Protein TEX1 (TEX1) in Saccharomyces cerevisiae

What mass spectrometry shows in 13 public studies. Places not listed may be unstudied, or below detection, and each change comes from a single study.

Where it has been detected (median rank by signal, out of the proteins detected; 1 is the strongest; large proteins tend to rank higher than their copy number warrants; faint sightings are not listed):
cultured cells | no. 2400 of 3700 (12 studies, middle half 2000 to 2500)

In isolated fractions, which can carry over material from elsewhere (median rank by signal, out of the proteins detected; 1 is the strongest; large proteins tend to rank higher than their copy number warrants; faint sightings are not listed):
cultured cells, chromatin | no. 1200 of 4000 (1 study)

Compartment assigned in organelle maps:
nucleus | yeast cells

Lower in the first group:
chromatin fraction of alpha-factor G1-arrested Saccharomyces cerevisiae cells | Zeocin vs untreated, in wild-type cells | 1.3× (n=3)